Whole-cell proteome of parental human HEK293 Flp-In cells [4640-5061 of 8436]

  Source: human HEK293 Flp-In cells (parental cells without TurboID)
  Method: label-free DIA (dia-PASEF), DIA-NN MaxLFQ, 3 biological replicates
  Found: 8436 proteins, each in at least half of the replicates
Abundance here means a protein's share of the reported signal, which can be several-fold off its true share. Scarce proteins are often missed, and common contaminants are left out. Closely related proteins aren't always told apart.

4640. JCAD (Junctional cadherin 5-associated protein)	30 ppm
4641. AGTPBP1 (Cytosolic carboxypeptidase 1)	30 ppm
4642. TRAPPC6B (Trafficking protein particle complex subunit 6B)	30 ppm
4643. RSRC1 (Serine/Arginine-related protein 53)	30 ppm
4644. GDPD1 (Lysophospholipase D GDPD1)	30 ppm
4645. CDCA8 (Borealin)	30 ppm
4646. CEP290 (Centrosomal protein of 290 kDa)	30 ppm
4647. MTFR1 (Mitochondrial fission regulator 1)	30 ppm
4648. MNAT1 (CDK-activating kinase assembly factor MAT1)	30 ppm
4649. TMEM106B (Transmembrane protein 106B)	30 ppm
4650. HSF1 (Heat shock factor protein 1)	30 ppm
4651. MET (Hepatocyte growth factor receptor)	30 ppm
4652. EPB41L5 (Band 4.1-like protein 5)	30 ppm
4653. GTPBP2 (GTP-binding protein 2)	30 ppm
4654. DOCK4 (Dedicator of cytokinesis protein 4)	30 ppm
4655. MTMR9 (Myotubularin-related protein 9)	30 ppm
4656. SLC25A20 (Mitochondrial carnitine/acylcarnitine carrier protein)	30 ppm
4657. FOXRED1 (FAD-dependent oxidoreductase domain-containing protein 1)	30 ppm
4658. MARK2 (Serine/threonine-protein kinase MARK2)	30 ppm
4659. SH3GL3 (Endophilin-A3)	30 ppm
4660. SPNS1 (Protein spinster homolog 1)	30 ppm
4661. LONP2 (Lon protease homolog 2, peroxisomal)	30 ppm
4662. HAUS8 (HAUS augmin-like complex subunit 8)	30 ppm
4663. MED25 (Mediator of RNA polymerase II transcription subunit 25)	30 ppm
4664. CARMIL1 (F-actin-uncapping protein LRRC16A)	30 ppm
4665. LIMD1 (LIM domain-containing protein 1)	30 ppm
4666. ADPGK (ADP-dependent glucokinase)	30 ppm
4667. PPHLN1 (Periphilin-1)	30 ppm
4668. NRM (Nurim)	30 ppm
4669. RPS19BP1 (Active regulator of SIRT1)	30 ppm
4670. ARL6IP1 (ADP-ribosylation factor-like protein 6-interacting protein 1)	30 ppm
4671. RAB29 (Ras-related protein Rab-7L1)	30 ppm
4672. HCCS (Holocytochrome c-type synthase)	30 ppm
4673. ANKRD13A (Ankyrin repeat domain-containing protein 13A)	30 ppm
4674. NR3C1 (Glucocorticoid receptor)	30 ppm
4675. GOLM2 (Protein GOLM2)	30 ppm
4676. GCAT (2-amino-3-ketobutyrate coenzyme A ligase, mitochondrial)	30 ppm
4677. PEX16 (Peroxisomal membrane protein PEX16)	30 ppm
4678. STK3 (Serine/threonine-protein kinase 3)	30 ppm
4679. RPTOR (Regulatory-associated protein of mTOR)	30 ppm
4680. RAB9A (Ras-related protein Rab-9A)	30 ppm
4681. LMAN2L (VIP36-like protein)	30 ppm
4682. WIPF2 (WAS/WASL-interacting protein family member 2)	30 ppm
4683. RAF1 (RAF proto-oncogene serine/threonine-protein kinase)	30 ppm
4684. ELP4 (Elongator complex protein 4)	30 ppm
4685. METTL14 (N(6)-adenosine-methyltransferase non-catalytic subunit METTL14)	30 ppm
4686. AUH (Methylglutaconyl-CoA hydratase, mitochondrial)	30 ppm
4687. NRCAM (Neuronal cell adhesion molecule)	30 ppm
4688. TRIP10 (Cdc42-interacting protein 4)	30 ppm
4689. STK17B (Serine/threonine-protein kinase 17B)	30 ppm
4690. ABCB1 (ATP-dependent translocase ABCB1)	30 ppm
4691. MED15 (Mediator of RNA polymerase II transcription subunit 15)	30 ppm
4692. FUNDC2 (FUN14 domain-containing protein 2)	30 ppm
4693. HECTD4 (Probable E3 ubiquitin-protein ligase HECTD4)	30 ppm
4694. TAF12 (Transcription initiation factor TFIID subunit 12)	30 ppm
4695. MTMR6 (Phosphatidylinositol-3,5-bisphosphate 3-phosphatase MTMR6)	30 ppm
4696. PXN (Paxillin)	30 ppm
4697. PNPLA8 (Calcium-independent phospholipase A2-gamma)	30 ppm
4698. NFKB1 (Nuclear factor NF-kappa-B p105 subunit)	30 ppm
4699. PRKACB (cAMP-dependent protein kinase catalytic subunit beta)	30 ppm
4700. COG2 (Conserved oligomeric Golgi complex subunit 2)	30 ppm
4701. PSTPIP2 (Proline-serine-threonine phosphatase-interacting protein 2)	30 ppm
4702. USP1 (Ubiquitin carboxyl-terminal hydrolase 1)	30 ppm
4703. GABPB1 (GA-binding protein subunit beta-1)	30 ppm
4704. NIBAN1 (Protein Niban 1)	30 ppm
4705. BUB1 (Mitotic checkpoint serine/threonine-protein kinase BUB1)	30 ppm
4706. L2HGDH (L-2-hydroxyglutarate dehydrogenase, mitochondrial)	30 ppm
4707. XIAP (E3 ubiquitin-protein ligase XIAP)	30 ppm
4708. CENPB (Major centromere autoantigen B)	30 ppm
4709. ALKBH4 (Alpha-ketoglutarate-dependent dioxygenase alkB homolog 4)	30 ppm
4710. ANKRD54 (Ankyrin repeat domain-containing protein 54)	30 ppm
4711. REPIN1 (DNA-binding protein REPIN1)	30 ppm
4712. CYBC1 (Cytochrome b-245 chaperone 1)	30 ppm
4713. ZNF777 (Zinc finger protein 777)	30 ppm
4714. HOMER1 (Homer protein homolog 1)	29 ppm
4715. CEP85 (Centrosomal protein of 85 kDa)	29 ppm
4716. ANAPC16 (Anaphase-promoting complex subunit 16)	29 ppm
4717. ARHGAP44 (Rho GTPase-activating protein 44)	29 ppm
4718. C19orf47 (Uncharacterized protein C19orf47)	29 ppm
4719. UBAC2 (Ubiquitin-associated domain-containing protein 2)	29 ppm
4720. TANGO6 (Transport and Golgi organization protein 6 homolog)	29 ppm
4721. AAK1 (AP2-associated protein kinase 1)	29 ppm
4722. BIRC5 (Baculoviral IAP repeat-containing protein 5)	29 ppm
4723. NR2F2 (COUP transcription factor 2)	29 ppm
4724. DDX28 (Probable ATP-dependent RNA helicase DDX28)	29 ppm
4725. GTF2E2 (Transcription initiation factor IIE subunit beta)	29 ppm
4726. TULP3 (Tubby-related protein 3)	29 ppm
4727. CORO1A (Coronin-1A)	29 ppm
4728. TDRD7 (Tudor domain-containing protein 7)	29 ppm
4729. STARD7 (StAR-related lipid transfer protein 7, mitochondrial)	29 ppm
4730. PTK2 (Focal adhesion kinase 1)	29 ppm
4731. EEPD1 (Endonuclease/exonuclease/phosphatase family domain-containing protein 1)	29 ppm
4732. NSD3 (Histone-lysine N-methyltransferase NSD3)	29 ppm
4733. NAV1 (Neuron navigator 1)	29 ppm
4734. MICALL1 (MICAL-like protein 1)	29 ppm
4735. MBOAT7 (Membrane-bound acylglycerophosphatidylinositol O-acyltransferase MBOAT7)	29 ppm
4736. HIP1 (Huntingtin-interacting protein 1)	29 ppm
4737. OSBPL6 (Oxysterol-binding protein-related protein 6)	29 ppm
4738. DCAF16 (DDB1- and CUL4-associated factor 16)	29 ppm
4739. GOSR2 (Golgi SNAP receptor complex member 2)	29 ppm
4740. TEDC1 (Tubulin epsilon and delta complex protein 1)	29 ppm
4741. CAPN15 (Calpain-15)	29 ppm
4742. SNX8 (Sorting nexin-8)	29 ppm
4743. ZDHHC18 (Palmitoyltransferase ZDHHC18)	29 ppm
4744. TAF5 (Transcription initiation factor TFIID subunit 5)	29 ppm
4745. ANO10 (Anoctamin-10)	29 ppm
4746. PLCG2 (1-phosphatidylinositol 4,5-bisphosphate phosphodiesterase gamma-2)	29 ppm
4747. KLHL42 (Kelch-like protein 42)	29 ppm
4748. TMEM259 (Membralin)	29 ppm
4749. WDFY3 (WD repeat and FYVE domain-containing protein 3)	29 ppm
4750. DNAJC19 (Mitochondrial import inner membrane translocase subunit TIM14)	29 ppm
4751. XPA (DNA repair protein complementing XP-A cells)	29 ppm
4752. INTS2 (Integrator complex subunit 2)	29 ppm
4753. GUF1 (Translation factor GUF1, mitochondrial)	29 ppm
4754. NOTCH2 (Neurogenic locus notch homolog protein 2)	29 ppm
4755. MTIF2 (Translation initiation factor IF-2, mitochondrial)	29 ppm
4756. SEC62 (Translocation protein SEC62)	29 ppm
4757. CHID1 (Chitinase domain-containing protein 1)	29 ppm
4758. TTC5 (Tetratricopeptide repeat protein 5)	29 ppm
4759. ATL3 (Atlastin-3)	29 ppm
4760. STX5 (Syntaxin-5)	29 ppm
4761. CLSTN1 (Calsyntenin-1)	29 ppm
4762. SUV39H1 (Histone-lysine N-methyltransferase SUV39H1)	29 ppm
4763. STAT5B (Signal transducer and activator of transcription 5B)	29 ppm
4764. MAPRE3 (Microtubule-associated protein RP/EB family member 3)	29 ppm
4765. BLOC1S4 (Biogenesis of lysosome-related organelles complex 1 subunit 4)	29 ppm
4766. BCL7C (B-cell CLL/lymphoma 7 protein family member C)	29 ppm
4767. TP53I3 (Quinone oxidoreductase PIG3)	29 ppm
4768. PSMG4 (Proteasome assembly chaperone 4)	29 ppm
4769. CEP131 (Centrosomal protein of 131 kDa)	29 ppm
4770. BLM (RecQ-like DNA helicase BLM)	29 ppm
4771. ICE1 (Little elongation complex subunit 1)	29 ppm
4772. HEATR6 (HEAT repeat-containing protein 6)	29 ppm
4773. NGLY1 (Peptide-N(4)-(N-acetyl-beta-glucosaminyl)asparagine amidase)	29 ppm
4774. ELOA (Elongin-A)	29 ppm
4775. SEL1L (Protein sel-1 homolog 1)	29 ppm
4776. FYN (Tyrosine-protein kinase Fyn)	29 ppm
4777. MAX (Protein max)	29 ppm
4778. D2HGDH (D-2-hydroxyglutarate dehydrogenase, mitochondrial)	29 ppm
4779. METTL16 (RNA N(6)-adenosine-methyltransferase METTL16)	29 ppm
4780. KCTD5 (BTB/POZ domain-containing protein KCTD5)	29 ppm
4781. PIP4P2 (Type 2 phosphatidylinositol 4,5-bisphosphate 4-phosphatase)	29 ppm
4782. DACH1 (Dachshund homolog 1)	29 ppm
4783. RASSF2 (Ras association domain-containing protein 2)	29 ppm
4784. FARS2 (Phenylalanine--tRNA ligase, mitochondrial)	29 ppm
4785. INTS12 (Integrator complex subunit 12)	29 ppm
4786. DTL (Denticleless protein homolog)	29 ppm
4787. BRIP1 (Fanconi anemia group J protein)	29 ppm
4788. PALS1 (Protein PALS1)	29 ppm
4789. ODR4 (Protein odr-4 homolog)	29 ppm
4790. ANAPC10 (Anaphase-promoting complex subunit 10)	29 ppm
4791. PRDM15 (PR domain zinc finger protein 15)	29 ppm
4792. PDZD11 (PDZ domain-containing protein 11)	28 ppm
4793. COQ3 (Ubiquinone biosynthesis O-methyltransferase, mitochondrial)	28 ppm
4794. MYO9B (Unconventional myosin-IXb)	28 ppm
4795. SIPA1L3 (Signal-induced proliferation-associated 1-like protein 3)	28 ppm
4796. SLC30A1 (Proton-coupled zinc antiporter SLC30A1)	28 ppm
4797. TP73 (Tumor protein p73)	28 ppm
4798. YAP1 (Transcriptional coactivator YAP1)	28 ppm
4799. FUT11 (GDP-fucose protein O-fucosyltransferase 4)	28 ppm
4800. WDR13 (WD repeat-containing protein 13)	28 ppm
4801. NKIRAS1 (NF-kappa-B inhibitor-interacting Ras-like protein 1)	28 ppm
4802. BET1 (BET1 homolog)	28 ppm
4803. LATS1 (Serine/threonine-protein kinase LATS1)	28 ppm
4804. NANP (N-acylneuraminate-9-phosphatase)	28 ppm
4805. UBR1 (E3 ubiquitin-protein ligase UBR1)	28 ppm
4806. ACY1 (Aminoacylase-1)	28 ppm
4807. RPUSD3 (Mitochondrial mRNA pseudouridine synthase RPUSD3)	28 ppm
4808. UCKL1 (Uridine-cytidine kinase-like 1)	28 ppm
4809. MT-ND1 (NADH-ubiquinone oxidoreductase chain 1)	28 ppm
4810. ZCCHC9 (Zinc finger CCHC domain-containing protein 9)	28 ppm
4811. ELP5 (Elongator complex protein 5)	28 ppm
4812. MYH14 (Myosin-14)	28 ppm
4813. SPTBN2 (Spectrin beta chain, non-erythrocytic 2)	28 ppm
4814. AP1G2 (AP-1 complex subunit gamma-like 2)	28 ppm
4815. VMP1 (Vacuole membrane protein 1)	28 ppm
4816. NRF1 (Nuclear respiratory factor 1)	28 ppm
4817. SLC25A22 (Mitochondrial glutamate carrier 1)	28 ppm
4818. PAPOLG (Poly(A) polymerase gamma)	28 ppm
4819. SLC7A2 (Cationic amino acid transporter 2)	28 ppm
4820. HEATR5B (HEAT repeat-containing protein 5B)	28 ppm
4821. ITM2B (Integral membrane protein 2B)	28 ppm
4822. ARHGAP21 (Rho GTPase-activating protein 21)	28 ppm
4823. INPP5B (Type II inositol 1,4,5-trisphosphate 5-phosphatase)	28 ppm
4824. ZSWIM7 (Zinc finger SWIM domain-containing protein 7)	28 ppm
4825. ELMO2 (Engulfment and cell motility protein 2)	28 ppm
4826. BCAR1 (Breast cancer anti-estrogen resistance protein 1)	28 ppm
4827. AGO2 (Protein argonaute-2)	28 ppm
4828. NEDD4 (E3 ubiquitin-protein ligase NEDD4)	28 ppm
4829. TOR3A (Torsin-3A)	28 ppm
4830. SNX30 (Sorting nexin-30)	28 ppm
4831. PEX11B (Peroxisomal membrane protein 11B)	28 ppm
4832. WDR55 (WD repeat-containing protein 55)	28 ppm
4833. LIFR (Leukemia inhibitory factor receptor)	28 ppm
4834. AMZ2 (Archaemetzincin-2)	28 ppm
4835. SEPHS2 (Selenide, water dikinase 2)	28 ppm
4836. RNF220 (E3 ubiquitin-protein ligase RNF220)	28 ppm
4837. BIN3 (Bridging integrator 3)	28 ppm
4838. TCEANC2 (Transcription elongation factor A N-terminal and central domain-containing protein 2)	28 ppm
4839. INPP1 (Inositol polyphosphate 1-phosphatase)	28 ppm
4840. DROSHA (Ribonuclease 3)	28 ppm
4841. MRPL32 (Large ribosomal subunit protein bL32m)	28 ppm
4842. SEPTIN3 (Neuronal-specific septin-3)	28 ppm
4843. KIF15 (Kinesin-like protein KIF15)	28 ppm
4844. IRS2 (Insulin receptor substrate 2)	28 ppm
4845. MSRB2 (Methionine-R-sulfoxide reductase B2, mitochondrial)	28 ppm
4846. LACTB (Serine beta-lactamase-like protein LACTB, mitochondrial)	28 ppm
4847. ATRX (Transcriptional regulator ATRX)	28 ppm
4848. CCNE1 (G1/S-specific cyclin-E1)	28 ppm
4849. WDR19 (WD repeat-containing protein 19)	28 ppm
4850. UHRF2 (E3 ubiquitin-protein ligase UHRF2)	28 ppm
4851. GTPBP10 (GTP-binding protein 10)	28 ppm
4852. CASP6 (Caspase-6)	28 ppm
4853. AGRN (Agrin)	28 ppm
4854. CKAP2L (Cytoskeleton-associated protein 2-like)	28 ppm
4855. ANKRD16 (Ankyrin repeat domain-containing protein 16)	28 ppm
4856. WRAP73 (WD repeat-containing protein WRAP73)	28 ppm
4857. ZSWIM8 (Zinc finger SWIM domain-containing protein 8)	28 ppm
4858. ANKRD50 (Ankyrin repeat domain-containing protein 50)	28 ppm
4859. EEF1AKMT1 (EEF1A lysine methyltransferase 1)	28 ppm
4860. STX10 (Syntaxin-10)	28 ppm
4861. UBE2Q1 (Ubiquitin-conjugating enzyme E2 Q1)	28 ppm
4862. IPO13 (Importin-13)	28 ppm
4863. C2orf49 (Ashwin)	28 ppm
4864. SLC37A4 (Glucose-6-phosphate exchanger SLC37A4)	28 ppm
4865. WWP1 (NEDD4-like E3 ubiquitin-protein ligase WWP1)	28 ppm
4866. GFPT2 (Glutamine--fructose-6-phosphate aminotransferase [isomerizing] 2)	28 ppm
4867. DAB2 (Disabled homolog 2)	28 ppm
4868. SNIP1 (Smad nuclear-interacting protein 1)	28 ppm
4869. FBN2 (Fibrillin-2)	28 ppm
4870. IRF3 (Interferon regulatory factor 3)	28 ppm
4871. CARNMT1 (Carnosine N-methyltransferase)	28 ppm
4872. MOXD1 (DBH-like monooxygenase protein 1)	28 ppm
4873. CRELD2 (Protein disulfide isomerase CRELD2)	28 ppm
4874. HSD17B7 (3-keto-steroid reductase/17-beta-hydroxysteroid dehydrogenase 7)	28 ppm
4875. PIK3C2A (Phosphatidylinositol 4-phosphate 3-kinase C2 domain-containing subunit alpha)	28 ppm
4876. TRAPPC9 (Trafficking protein particle complex subunit 9)	28 ppm
4877. ERCC3 (General transcription and DNA repair factor IIH helicase/translocase subunit XPB)	28 ppm
4878. TADA1 (Transcriptional adapter 1)	28 ppm
4879. FAM98C (Protein FAM98C)	28 ppm
4880. TRMT61B (tRNA (adenine(58)-N(1))-methyltransferase, mitochondrial)	27 ppm
4881. SIVA1 (Apoptosis regulatory protein Siva)	27 ppm
4882. PPM1E (Protein phosphatase 1E)	27 ppm
4883. VPS26C (Vacuolar protein sorting-associated protein 26C)	27 ppm
4884. GFM2 (Ribosome-releasing factor 2, mitochondrial)	27 ppm
4885. RBM19 (Probable RNA-binding protein 19)	27 ppm
4886. NCS1 (Neuronal calcium sensor 1)	27 ppm
4887. ARL6IP6 (ADP-ribosylation factor-like protein 6-interacting protein 6)	27 ppm
4888. NOMO1 (BOS complex subunit NOMO1)	27 ppm
4889. MXRA7 (Matrix-remodeling-associated protein 7)	27 ppm
4890. DAPK1 (Death-associated protein kinase 1)	27 ppm
4891. NOP9 (Nucleolar protein 9)	27 ppm
4892. ATR (Serine/threonine-protein kinase ATR)	27 ppm
4893. P4HA2 (Prolyl 4-hydroxylase subunit alpha-2)	27 ppm
4894. NEU1 (Sialidase-1)	27 ppm
4895. TOP3A (DNA topoisomerase 3-alpha)	27 ppm
4896. QPCTL (Glutaminyl-peptide cyclotransferase-like protein)	27 ppm
4897. BRAF (Serine/threonine-protein kinase B-raf)	27 ppm
4898. WDCP (WD repeat and coiled-coil-containing protein)	27 ppm
4899. ZNF711 (Zinc finger protein 711)	27 ppm
4900. BAG1 (BAG family molecular chaperone regulator 1)	27 ppm
4901. CASC3 (Protein CASC3)	27 ppm
4902. KMT2D (Histone-lysine N-methyltransferase 2D)	27 ppm
4903. RAB11FIP2 (Rab11 family-interacting protein 2)	27 ppm
4904. INTS14 (Integrator complex subunit 14)	27 ppm
4905. HSPA13 (Heat shock 70 kDa protein 13)	27 ppm
4906. PRKCB (Protein kinase C beta type)	27 ppm
4907. AVL9 (Late secretory pathway protein AVL9 homolog)	27 ppm
4908. CEP120 (Centrosomal protein of 120 kDa)	27 ppm
4909. PTCD1 (Pentatricopeptide repeat-containing protein 1, mitochondrial)	27 ppm
4910. TSC22D1 (TSC22 domain family protein 1)	27 ppm
4911. TDRP (Testis development-related protein)	27 ppm
4912. TBC1D1 (TBC1 domain family member 1)	27 ppm
4913. PARL (Presenilin-associated rhomboid-like protein, mitochondrial)	27 ppm
4914. UNC119 (Protein unc-119 homolog A)	27 ppm
4915. BCAS3 (BCAS3 microtubule associated cell migration factor)	27 ppm
4916. SMIM12 (Small integral membrane protein 12)	27 ppm
4917. CTSL (Procathepsin L)	27 ppm
4918. MEGF8 (Multiple epidermal growth factor-like domains protein 8)	27 ppm
4919. CRTC1 (CREB-regulated transcription coactivator 1)	27 ppm
4920. SPG11 (Spatacsin)	27 ppm
4921. TMEM161A (Transmembrane protein 161A)	27 ppm
4922. MPHOSPH8 (M-phase phosphoprotein 8)	27 ppm
4923. ARPIN (Arpin)	27 ppm
4924. SRC (Proto-oncogene tyrosine-protein kinase Src)	27 ppm
4925. UST (Uronyl 2-sulfotransferase)	27 ppm
4926. PGS1 (CDP-diacylglycerol--glycerol-3-phosphate 3-phosphatidyltransferase, mitochondrial)	27 ppm
4927. MOB2 (MOB kinase activator 2)	27 ppm
4928. KIAA0319L (Dyslexia-associated protein KIAA0319-like protein)	27 ppm
4929. CCNH (Cyclin-H)	27 ppm
4930. NCOA3 (Nuclear receptor coactivator 3)	27 ppm
4931. PPP1R13L (RelA-associated inhibitor)	27 ppm
4932. OSGEPL1 (tRNA N6-adenosine threonylcarbamoyltransferase, mitochondrial)	27 ppm
4933. EDRF1 (Erythroid differentiation-related factor 1)	27 ppm
4934. VKORC1L1 (Vitamin K epoxide reductase complex subunit 1-like protein 1)	27 ppm
4935. PHKA2 (Phosphorylase b kinase regulatory subunit alpha, liver isoform)	27 ppm
4936. MTHFR (Methylenetetrahydrofolate reductase (NADPH))	27 ppm
4937. POLE2 (DNA polymerase epsilon subunit 2)	27 ppm
4938. PPFIBP1 (Liprin-beta-1)	27 ppm
4939. UGT8 (2-hydroxyacylsphingosine 1-beta-galactosyltransferase)	27 ppm
4940. ARF1 (ADP-ribosylation factor 1)	27 ppm
4941. TMEM165 (Putative divalent cation/proton antiporter TMEM165)	27 ppm
4942. EIF1AD (Probable RNA-binding protein EIF1AD)	27 ppm
4943. UNC93B1 (Protein unc-93 homolog B1)	27 ppm
4944. LRRC20 (Leucine-rich repeat-containing protein 20)	27 ppm
4945. ZNF281 (Zinc finger protein 281)	27 ppm
4946. LRCH1 (Leucine-rich repeat and calponin homology domain-containing protein 1)	27 ppm
4947. SGO1 (Shugoshin 1)	27 ppm
4948. TBC1D5 (TBC1 domain family member 5)	27 ppm
4949. RAP1GAP2 (Rap1 GTPase-activating protein 2)	27 ppm
4950. CHD7 (Chromodomain-helicase-DNA-binding protein 7)	27 ppm
4951. KDM2B (Lysine-specific demethylase 2B)	27 ppm
4952. MAP3K20 (Mitogen-activated protein kinase kinase kinase 20)	27 ppm
4953. FBRS (Probable fibrosin-1)	27 ppm
4954. ANKS1A (Ankyrin repeat and SAM domain-containing protein 1A)	27 ppm
4955. RSBN1L (Lysine-specific demethylase RSBN1L)	27 ppm
4956. MED10 (Mediator of RNA polymerase II transcription subunit 10)	27 ppm
4957. RAD51AP1 (RAD51-associated protein 1)	27 ppm
4958. SKA1 (SKA complex subunit 1)	27 ppm
4959. LRRC8A (Volume-regulated anion channel subunit LRRC8A)	27 ppm
4960. PPCDC (Phosphopantothenoylcysteine decarboxylase)	27 ppm
4961. COL4A2 (Collagen alpha-2(IV) chain)	27 ppm
4962. ATAD2B (ATPase family AAA domain-containing protein 2B)	27 ppm
4963. WDR91 (WD repeat-containing protein 91)	27 ppm
4964. AP4E1 (AP-4 complex subunit epsilon-1)	27 ppm
4965. OVCA2 (Esterase OVCA2)	27 ppm
4966. SLC30A5 (Proton-coupled zinc antiporter SLC30A5)	27 ppm
4967. CDC42BPB (Serine/threonine-protein kinase MRCK beta)	26 ppm
4968. H3-7 (Histone H3-7)	26 ppm, found in 2 of 3
4969. KIAA0930 (Uncharacterized protein KIAA0930)	26 ppm
4970. DYM (Dymeclin)	26 ppm
4971. FUCA2 (Plasma alpha-L-fucosidase)	26 ppm
4972. TMEM209 (Transmembrane protein 209)	26 ppm
4973. CEP112 (Centrosomal protein of 112 kDa)	26 ppm
4974. POMK (Protein O-mannose kinase)	26 ppm
4975. PIP4P1 (Type 1 phosphatidylinositol 4,5-bisphosphate 4-phosphatase)	26 ppm
4976. ZNF592 (Zinc finger protein 592)	26 ppm
4977. RRAGC (Ras-related GTP-binding protein C)	26 ppm
4978. C16orf87 (UPF0547 protein C16orf87)	26 ppm
4979. PIGN (GPI ethanolamine phosphate transferase 1)	26 ppm
4980. PNKD (Probable thioesterase PNKD)	26 ppm
4981. LRSAM1 (E3 ubiquitin-protein ligase LRSAM1)	26 ppm
4982. NOA1 (Nitric oxide-associated protein 1)	26 ppm
4983. APOE (Apolipoprotein E)	26 ppm
4984. YPEL5 (Protein yippee-like 5)	26 ppm
4985. HSD17B11 (Estradiol 17-beta-dehydrogenase 11)	26 ppm
4986. DERL2 (Derlin-2)	26 ppm
4987. TRAPPC13 (Trafficking protein particle complex subunit 13)	26 ppm
4988. VARS2 (Valine--tRNA ligase, mitochondrial)	26 ppm
4989. IRF2BPL (Probable E3 ubiquitin-protein ligase IRF2BPL)	26 ppm
4990. CACHD1 (VWFA and cache domain-containing protein 1)	26 ppm
4991. ERLEC1 (Endoplasmic reticulum lectin 1)	26 ppm
4992. XXYLT1 (Xyloside xylosyltransferase 1)	26 ppm
4993. ZNF593 (Zinc finger protein 593)	26 ppm
4994. TRUB2 (Pseudouridylate synthase TRUB2, mitochondrial)	26 ppm
4995. MARK3 (MAP/microtubule affinity-regulating kinase 3)	26 ppm
4996. GKAP1 (G kinase-anchoring protein 1)	26 ppm
4997. CXorf38 (Uncharacterized protein CXorf38)	26 ppm
4998. IFT140 (Intraflagellar transport protein 140 homolog)	26 ppm
4999. EEF2K (Eukaryotic elongation factor 2 kinase)	26 ppm
5000. SPINT2 (Kunitz-type protease inhibitor 2)	26 ppm
5001. MAP3K7 (Mitogen-activated protein kinase kinase kinase 7)	26 ppm
5002. DUSP9 (Dual specificity protein phosphatase 9)	26 ppm
5003. TRIM26 (Tripartite motif-containing protein 26)	26 ppm
5004. NUDT4 (Diphosphoinositol polyphosphate phosphohydrolase 2)	26 ppm
5005. CTDSPL2 (CTD small phosphatase-like protein 2)	26 ppm
5006. PARVA (Alpha-parvin)	26 ppm
5007. CASTOR2 (Cytosolic arginine sensor for mTORC1 subunit 2)	26 ppm
5008. USP36 (Ubiquitin carboxyl-terminal hydrolase 36)	26 ppm
5009. GOLGA2 (Golgin subfamily A member 2)	26 ppm
5010. BCAP29 (B-cell receptor-associated protein 29)	26 ppm
5011. KBTBD11 (Kelch repeat and BTB domain-containing protein 11)	26 ppm
5012. PAIP2 (Polyadenylate-binding protein-interacting protein 2)	26 ppm
5013. C19orf12 (Protein C19orf12)	26 ppm
5014. ARFGEF1 (Brefeldin A-inhibited guanine nucleotide-exchange protein 1)	26 ppm
5015. CCDC91 (Coiled-coil domain-containing protein 91)	26 ppm
5016. SUN1 (SUN domain-containing protein 1)	26 ppm
5017. MRPL51 (Large ribosomal subunit protein mL51)	26 ppm
5018. TDG (G/T mismatch-specific thymine DNA glycosylase)	26 ppm
5019. ATG2B (Autophagy-related protein 2 homolog B)	26 ppm
5020. GPATCH11 (G patch domain-containing protein 11)	26 ppm
5021. FNBP1L (Formin-binding protein 1-like)	26 ppm
5022. CHD2 (Chromodomain-helicase-DNA-binding protein 2)	26 ppm
5023. ACTR8 (Actin-related protein 8)	26 ppm
5024. TSEN2 (tRNA-splicing endonuclease subunit Sen2)	26 ppm
5025. RUFY3 (Protein RUFY3)	26 ppm
5026. ZNF451 (E3 SUMO-protein ligase ZNF451)	26 ppm
5027. KDM5B (Lysine-specific demethylase 5B)	26 ppm
5028. NEK3 (Serine/threonine-protein kinase Nek3)	26 ppm
5029. MAP2K6 (Dual specificity mitogen-activated protein kinase kinase 6)	26 ppm
5030. DDHD2 (Triacylglycerol hydrolase DDHD2)	26 ppm
5031. APBB1 (Amyloid beta precursor protein binding family B member 1)	26 ppm
5032. MPP2 (MAGUK p55 subfamily member 2)	26 ppm
5033. SDHC (Succinate dehydrogenase cytochrome b560 subunit, mitochondrial)	26 ppm
5034. CAMK2G (Calcium/calmodulin-dependent protein kinase type II subunit gamma)	26 ppm
5035. ANLN (Anillin)	26 ppm
5036. ITSN2 (Intersectin-2)	26 ppm
5037. RASA1 (Ras GTPase-activating protein 1)	26 ppm
5038. MTMR2 (Phosphatidylinositol-3,5-bisphosphate 3-phosphatase MTMR2)	26 ppm
5039. RAP2A (Ras-related protein Rap-2a)	26 ppm
5040. TRAPPC2L (Trafficking protein particle complex subunit 2-like protein)	26 ppm
5041. CHEK1 (Serine/threonine-protein kinase Chk1)	26 ppm
5042. GMPR (GMP reductase 1)	26 ppm
5043. RTL8B (Retrotransposon Gag-like protein 8B)	26 ppm
5044. BRAP (BRCA1-associated protein)	26 ppm
5045. SAP130 (Histone deacetylase complex subunit SAP130)	26 ppm
5046. ATF7 (Cyclic AMP-dependent transcription factor ATF-7)	26 ppm
5047. MARS2 (Methionine--tRNA ligase, mitochondrial)	26 ppm
5048. NR2C1 (Nuclear receptor subfamily 2 group C member 1)	26 ppm
5049. ZNHIT6 (Box C/D snoRNA protein 1)	26 ppm
5050. DSN1 (Kinetochore-associated protein DSN1 homolog)	26 ppm
5051. SVIL (Supervillin)	26 ppm
5052. SUN2 (SUN domain-containing protein 2)	25 ppm
5053. FBH1 (F-box DNA helicase 1)	25 ppm
5054. HPS6 (BLOC-2 complex member HPS6)	25 ppm
5055. CYSTM1 (Cysteine-rich and transmembrane domain-containing protein 1)	25 ppm
5056. GIT2 (ARF GTPase-activating protein GIT2)	25 ppm
5057. KLHL15 (Kelch-like protein 15)	25 ppm
5058. ATAT1 (Alpha-tubulin N-acetyltransferase 1)	25 ppm
5059. AKT3 (RAC-gamma serine/threonine-protein kinase)	25 ppm
5060. AMPH (Amphiphysin)	25 ppm
5061. EPM2AIP1 (EPM2A-interacting protein 1)	25 ppm